**Rattus norvegicus Cytosol aminopeptidase domain-containing protein (ENSRNOG00000069260)**

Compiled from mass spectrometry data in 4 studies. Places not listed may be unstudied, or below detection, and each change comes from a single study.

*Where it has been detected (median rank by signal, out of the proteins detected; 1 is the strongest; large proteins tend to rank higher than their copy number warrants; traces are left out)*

• kidney tubules | rank 710 of 5900 (1 study)
• glomerulus | rank 780 of 6200 (1 study)
• bone marrow mesenchymal stromal cells | rank 2000 of 7300 (1 study)
• frontal cortex | rank 2100 of 4800 (1 study)
• R28 cells | rank 2100 of 4200 (1 study)